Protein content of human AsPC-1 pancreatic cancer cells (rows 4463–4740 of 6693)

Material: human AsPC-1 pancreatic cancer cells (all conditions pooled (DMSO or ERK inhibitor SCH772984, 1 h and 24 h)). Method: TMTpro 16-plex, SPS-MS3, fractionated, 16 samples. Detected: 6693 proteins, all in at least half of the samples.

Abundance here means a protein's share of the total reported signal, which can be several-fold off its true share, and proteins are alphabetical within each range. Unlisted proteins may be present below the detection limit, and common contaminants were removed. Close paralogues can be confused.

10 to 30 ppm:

| gene | protein name |
| --- | --- |
| ACOX3 | Peroxisomal acyl-coenzyme A oxidase 3 |
| ACP6 | Lysophosphatidic acid phosphatase type 6 |
| ADO | 2-aminoethanethiol dioxygenase |
| AGAP1 | Arf-GAP with GTPase, ANK repeat and PH domain-containing protein 1 |
| AGAP3 | Arf-GAP with GTPase, ANK repeat and PH domain-containing protein 3 |
| AGO3 | Protein argonaute-3 |
| AGPAT1 | 1-acyl-sn-glycerol-3-phosphate acyltransferase alpha |
| AKAP11 | A-kinase anchor protein 11 |
| AKAP8L | A-kinase anchor protein 8-like |
| ANAPC4 | Anaphase-promoting complex subunit 4 |
| ANKS1A | Ankyrin repeat and SAM domain-containing protein 1A |
| ARHGEF10L | Rho guanine nucleotide exchange factor 10-like protein |
| ARHGEF5 | Rho guanine nucleotide exchange factor 5 |
| ASPHD1 | Aspartate beta-hydroxylase domain-containing protein 1 |
| ATF1 | Cyclic AMP-dependent transcription factor ATF-1 |
| ATF2 | Cyclic AMP-dependent transcription factor ATF-2 |
| ATP13A4 | Probable cation-transporting ATPase 13A4 |
| ATP5MK | ATP synthase F(0) complex subunit k, mitochondrial |
| ATRIP | ATR-interacting protein |
| B4GAT1 | Beta-1,4-glucuronyltransferase 1 |
| BAD | Bcl2-associated agonist of cell death |
| BCL7B | B-cell CLL/lymphoma 7 protein family member B |
| BID | BH3-interacting domain death agonist |
| BRCA1 | Breast cancer type 1 susceptibility protein |
| BSDC1 | BSD domain-containing protein 1 |
| C17orf75 | Protein Njmu-R1 |
| C6orf47 | Uncharacterized protein C6orf47 |
| CACNA1D | Voltage-dependent L-type calcium channel subunit alpha-1D |
| CBX4 | E3 SUMO-protein ligase CBX4 |
| CCDC127 | Coiled-coil domain-containing protein 127 |
| CD276 | CD276 antigen |
| CD58 | Lymphocyte function-associated antigen 3 |
| CDC42BPA | Serine/threonine-protein kinase MRCK alpha |
| CDCA2 | Cell division cycle-associated protein 2 |
| CENPB | Major centromere autoantigen B |
| CEP43 | Centrosomal protein 43 |
| CGAS | Cyclic GMP-AMP synthase |
| CHD5 | Chromodomain-helicase-DNA-binding protein 5 |
| CHMP2A | Charged multivesicular body protein 2a |
| CHN2 | Beta-chimaerin |
| CLDN1 | Claudin-1 |
| CLMP | CXADR-like membrane protein |
| CMC1 | COX assembly mitochondrial protein homolog |
| CMTR2 | Cap-specific mRNA (nucleoside-2'-O-)-methyltransferase 2 |
| COMMD9 | COMM domain-containing protein 9 |
| COX14 | Cytochrome c oxidase assembly protein COX14 |
| CROT | Peroxisomal carnitine O-octanoyltransferase |
| CTBP2 | C-terminal-binding protein 2 |
| CTSS | Cathepsin S |
| CUSTOS | Protein CUSTOS |
| CWC25 | Pre-mRNA-splicing factor CWC25 homolog |
| DAGLB | Diacylglycerol lipase-beta |
| DCUN1D5 | DCN1-like protein 5 |
| DES | Desmin |
| DHX57 | Putative ATP-dependent RNA helicase DHX57 |
| DIP2A | Disco-interacting protein 2 homolog A |
| DMAC1 | Distal membrane-arm assembly complex protein 1 |
| DNAJC15 | DnaJ homolog subfamily C member 15 |
| DNAJC17 | DnaJ homolog subfamily C member 17 |
| DOCK6 | Dedicator of cytokinesis protein 6 |
| DPP8 | Dipeptidyl peptidase 8 |
| DYNLT3 | Dynein light chain Tctex-type 3 |
| EIF4EBP1 | Eukaryotic translation initiation factor 4E-binding protein 1 |
| EPB41L4B | Band 4.1-like protein 4B |
| EPG5 | Ectopic P granules protein 5 homolog |
| EPHB2 | Ephrin type-B receptor 2 |
| ERGIC2 | Endoplasmic reticulum-Golgi intermediate compartment protein 2 |
| ETNK1 | Ethanolamine kinase 1 |
| FAM161B | Protein FAM161B |
| FAM20B | Glycosaminoglycan xylosylkinase |
| FAM32A | Protein FAM32A |
| FBXO7 | F-box only protein 7 |
| FCGRT | IgG receptor FcRn large subunit p51 |
| FCHSD1 | F-BAR and double SH3 domains protein 1 |
| FHL3 | Four and a half LIM domains protein 3 |
| FLYWCH2 | FLYWCH family member 2 |
| FN3K | Fructosamine-3-kinase |
| FOXO1 | Forkhead box protein O1 |
| FUCA2 | Plasma alpha-L-fucosidase |
| FXN | Frataxin, mitochondrial |
| GAA | Lysosomal alpha-glucosidase |
| GABARAP | Gamma-aminobutyric acid receptor-associated protein |
| GCA | Grancalcin |
| GHDC | GH3 domain-containing protein |
| GINS3 | DNA replication complex GINS protein PSF3 |
| GLB1L2 | Beta-galactosidase-1-like protein 2 |
| GLE1 | mRNA export factor GLE1 |
| GNB1L | Guanine nucleotide-binding protein subunit beta-like protein 1 |
| GNL3L | Guanine nucleotide-binding protein-like 3-like protein |
| GOLT1B | Vesicle transport protein GOT1B |
| GORAB | RAB6-interacting golgin |
| GPATCH1 | G patch domain-containing protein 1 |
| GPD1 | Glycerol-3-phosphate dehydrogenase [NAD(+)], cytoplasmic |
| GPR108 | Protein GPR108 |
| GPT2 | Alanine aminotransferase 2 |
| GRAMD4 | GRAM domain-containing protein 4 |
| GRK5 | G protein-coupled receptor kinase 5 |
| GSK3A | Glycogen synthase kinase-3 alpha |
| GSTCD | Glutathione S-transferase C-terminal domain-containing protein |
| GSTT2B/GSTT2 | Glutathione S-transferase theta-2B |
| HDDC2 | 5'-deoxynucleotidase HDDC2 |
| HDHD2 | Haloacid dehalogenase-like hydrolase domain-containing protein 2 |
| HJURP | Holliday junction recognition protein |
| HYPK | Huntingtin-interacting protein K |
| IGFBP6 | Insulin-like growth factor-binding protein 6 |
| IL6ST | Interleukin-6 receptor subunit beta |
| INPP5K | Inositol polyphosphate 5-phosphatase K |
| INSIG2 | Insulin-induced gene 2 protein |
| INTS10 | Integrator complex subunit 10 |
| INTS8 | Integrator complex subunit 8 |
| ISCA1 | Iron-sulfur cluster assembly 1 homolog, mitochondrial |
| JUNB | Transcription factor JunB |
| KAT7 | Histone acetyltransferase KAT7 |
| KIF1B | Kinesin-like protein KIF1B |
| KMT2D | Histone-lysine N-methyltransferase 2D |
| LDAF1 | Lipid droplet assembly factor 1 |
| LIN54 | Protein lin-54 homolog |
| LRSAM1 | E3 ubiquitin-protein ligase LRSAM1 |
| LTBP1 | Latent-transforming growth factor beta-binding protein 1 |
| LYN | Tyrosine-protein kinase Lyn |
| LYZ | Lysozyme C |
| MACROH2A2 | Core histone macro-H2A.2 |
| MAP4K5 | Mitogen-activated protein kinase kinase kinase kinase 5 |
| MAX | Protein max |
| MED17 | Mediator of RNA polymerase II transcription subunit 17 |
| MED20 | Mediator of RNA polymerase II transcription subunit 20 |
| MED25 | Mediator of RNA polymerase II transcription subunit 25 |
| MED27 | Mediator of RNA polymerase II transcription subunit 27 |
| MED4 | Mediator of RNA polymerase II transcription subunit 4 |
| METTL26 | Methyltransferase-like 26 |
| MINK1 | Misshapen-like kinase 1 |
| MORC3 | MORC family CW-type zinc finger protein 3 |
| MPHOSPH6 | M-phase phosphoprotein 6 |
| MRGBP | MRG/MORF4L-binding protein |
| MRPL30 | Large ribosomal subunit protein uL30m |
| MRTFB | Myocardin-related transcription factor B |
| MSI2 | RNA-binding protein Musashi homolog 2 |
| MSX2 | Homeobox protein MSX-2 |
| MTMR1 | Phosphatidylinositol-3-phosphate phosphatase MTMR1 |
| MTMR2 | Phosphatidylinositol-3,5-bisphosphate 3-phosphatase MTMR2 |
| MTRR | Methionine synthase reductase |
| MYO5B | Unconventional myosin-Vb |
| NCK2 | Cytoplasmic protein NCK2 |
| NECTIN2 | Nectin-2 |
| NEPRO | Nucleolus and neural progenitor protein |
| NFIC | Nuclear factor 1 C-type |
| NFKBIB | NF-kappa-B inhibitor beta |
| NGLY1 | Peptide-N(4)-(N-acetyl-beta-glucosaminyl)asparagine amidase |
| NGRN | Neugrin |
| NKAP | NF-kappa-B-activating protein |
| NMNAT1 | Nicotinamide/nicotinic acid mononucleotide adenylyltransferase 1 |
| NSD3 | Histone-lysine N-methyltransferase NSD3 |
| NSMCE2 | E3 SUMO-protein ligase NSE2 |
| NUDT16 | U8 snoRNA-decapping enzyme |
| NUP42 | Nucleoporin NUP42 |
| OSBP2 | Oxysterol-binding protein 2 |
| PCDH7 | Protocadherin-7 |
| PDF | Peptide deformylase, mitochondrial |
| PEF1 | Peflin |
| PHACTR2 | Phosphatase and actin regulator 2 |
| PIGG | GPI ethanolamine phosphate transferase 2, catalytic subunit |
| PIGU | GPI-anchor transamidase component PIGU |
| PIK3CB | Phosphatidylinositol 4,5-bisphosphate 3-kinase catalytic subunit beta isoform |
| PITPNC1 | Cytoplasmic phosphatidylinositol transfer protein 1 |
| PLAAT3 | Phospholipase A and acyltransferase 3 |
| PLCG2 | 1-phosphatidylinositol 4,5-bisphosphate phosphodiesterase gamma-2 |
| PLEKHA1 | Pleckstrin homology domain-containing family A member 1 |
| PLEKHA5 | Pleckstrin homology domain-containing family A member 5 |
| PLEKHH2 | Pleckstrin homology domain-containing family H member 2 |
| PLXND1 | Plexin-D1 |
| POLE | DNA polymerase epsilon catalytic subunit A |
| POLR2M | DNA-directed RNA polymerase II subunit GRINL1A |
| POU2F1 | POU domain, class 2, transcription factor 1 |
| PPP1R1B | Protein phosphatase 1 regulatory subunit 1B |
| PRKACB | cAMP-dependent protein kinase catalytic subunit beta |
| PRPF18 | Pre-mRNA-splicing factor 18 |
| R3HDM4 | R3H domain-containing protein 4 |
| RAB4B | Ras-related protein Rab-4B |
| RAB8B | Ras-related protein Rab-8B |
| RALGAPB | Ral GTPase-activating protein subunit beta |
| RASAL2 | Ras GTPase-activating protein nGAP |
| RBM7 | RNA-binding protein 7 |
| RETREG2 | Reticulophagy regulator 2 |
| RHBDD2 | Rhomboid domain-containing protein 2 |
| RHBDF1 | Inactive rhomboid protein 1 |
| RHOB | Rho-related GTP-binding protein RhoB |
| RING1 | E3 ubiquitin-protein ligase RING1 |
| RMND5A | E3 ubiquitin-protein transferase RMND5A |
| RNF128 | E3 ubiquitin-protein ligase RNF128 |
| RNF181 | E3 ubiquitin-protein ligase RNF181 |
| RPA2 | Replication protein A 32 kDa subunit |
| RPAP1 | RNA polymerase II-associated protein 1 |
| RPS6KA5 | Ribosomal protein S6 kinase alpha-5 |
| RRM2B | Ribonucleoside-diphosphate reductase subunit M2 B |
| SDC4 | Syndecan-4 |
| SDHAF2 | Succinate dehydrogenase assembly factor 2, mitochondrial |
| SDR39U1 | Epimerase family protein SDR39U1 |
| SERF2 | Small EDRK-rich factor 2 |
| SFT2D3 | Vesicle transport protein SFT2C |
| SH3BP2 | SH3 domain-binding protein 2 |
| SIL1 | Nucleotide exchange factor SIL1 |
| SIRT1 | NAD-dependent protein deacetylase sirtuin-1 |
| SLC25A15 | Mitochondrial ornithine transporter 1 |
| SLC25A46 | Mitochondrial outer membrane protein SLC25A46 |
| SLC30A9 | Proton-coupled zinc antiporter SLC30A9, mitochondrial |
| SLC35A3 | UDP-N-acetylglucosamine transporter |
| SLC35C1 | GDP-fucose transporter 1 |
| SLC35E1 | Solute carrier family 35 member E1 |
| SMARCA2 | SWI/SNF-related matrix-associated actin-dependent regulator of chromatin subfamily A member 2 |
| SMARCAD1 | SWI/SNF-related matrix-associated actin-dependent regulator of chromatin subfamily A containing DEAD/H box 1 |
| SMC5 | Structural maintenance of chromosomes protein 5 |
| SMC6 | Structural maintenance of chromosomes protein 6 |
| SMG7 | Nonsense-mediated mRNA decay factor SMG7 |
| SNRNP27 | U4/U6.U5 small nuclear ribonucleoprotein 27 kDa protein |
| SNRPF | Small nuclear ribonucleoprotein F |
| SOWAHC | Ankyrin repeat domain-containing protein SOWAHC |
| SPAG17 | Sperm-associated antigen 17 |
| SPECC1 | Cytospin-B |
| SPG11 | Spatacsin |
| SPNS1 | Protein spinster homolog 1 |
| SPRYD7 | SPRY domain-containing protein 7 |
| ST3GAL1 | CMP-N-acetylneuraminate-beta-galactosamide-alpha-2,3-sialyltransferase 1 |
| STEAP3 | Metalloreductase STEAP3 |
| STMN3 | Stathmin-3 |
| STRIP2 | Striatin-interacting protein 2 |
| STXBP5 | Syntaxin-binding protein 5 |
| SURF1 | Surfeit locus protein 1 |
| SYNGR2 | Synaptogyrin-2 |
| SYTL2 | Synaptotagmin-like protein 2 |
| TAB2 | TGF-beta-activated kinase 1 and MAP3K7-binding protein 2 |
| TAF6L | TAF6-like RNA polymerase II p300/CBP-associated factor-associated factor 65 kDa subunit 6L |
| TBC1D22A | TBC1 domain family member 22A |
| TBCK | TBC domain-containing protein kinase-like protein |
| THEM4 | Acyl-coenzyme A thioesterase THEM4 |
| TJAP1 | Tight junction-associated protein 1 |
| TMED1 | Transmembrane emp24 domain-containing protein 1 |
| TMEM222 | Transmembrane protein 222 |
| TMEM259 | Membralin |
| TMEM59 | Transmembrane protein 59 |
| TNFAIP8 | Tumor necrosis factor alpha-induced protein 8 |
| TOR1A | Torsin-1A |
| TRAFD1 | TRAF-type zinc finger domain-containing protein 1 |
| TRAPPC1 | Trafficking protein particle complex subunit 1 |
| TRIM65 | E3 ubiquitin-protein ligase TRIM65 |
| TRMT11 | tRNA (guanine(10)-N(2))-methyltransferase TRMT11 |
| TSEN15 | tRNA-splicing endonuclease subunit Sen15 |
| TSPAN6 | Tetraspanin-6 |
| TTF1 | Transcription termination factor 1 |
| TTI1 | TELO2-interacting protein 1 homolog |
| TUFT1 | Tuftelin |
| TXLNG | Gamma-taxilin |
| TYW5 | tRNA wybutosine-synthesizing protein 5 |
| UBE2D1/UBE2D4 | Ubiquitin-conjugating enzyme E2 D1 |
| UFC1 | Ubiquitin-fold modifier-conjugating enzyme 1 |
| UNC13B | Protein unc-13 homolog B |
| URGCP | Up-regulator of cell proliferation |
| USP3 | Ubiquitin carboxyl-terminal hydrolase 3 |
| USP40 | Ubiquitin carboxyl-terminal hydrolase 40 |
| USP54 | Ubiquitin carboxyl-terminal hydrolase 54 |
| UTP3 | Something about silencing protein 10 |
| VEZT | Vezatin |
| VIRMA | Protein virilizer homolog |
| VMA22 | Vacuolar ATPase assembly protein VMA22 |
| VPS37A | Vacuolar protein sorting-associated protein 37A |
| WDR26 | WD repeat-containing protein 26 |
| WDR62 | WD repeat-containing protein 62 |
| WIZ | Protein Wiz |
| XPC | DNA repair protein complementing XP-C cells |
| XYLB | Xylulose kinase |
| YIF1A | Protein YIF1A |
| YIPF4 | Protein YIPF4 |
| ZBTB7A | Zinc finger and BTB domain-containing protein 7A |
| ZBTB7B | Zinc finger and BTB domain-containing protein 7B |
| ZC3H3 | Zinc finger CCCH domain-containing protein 3 |
| ZFAND5 | AN1-type zinc finger protein 5 |
| ZNF148 | Zinc finger protein 148 |
| ZNF281 | Zinc finger protein 281 |
| ZNF787 | Zinc finger protein 787 |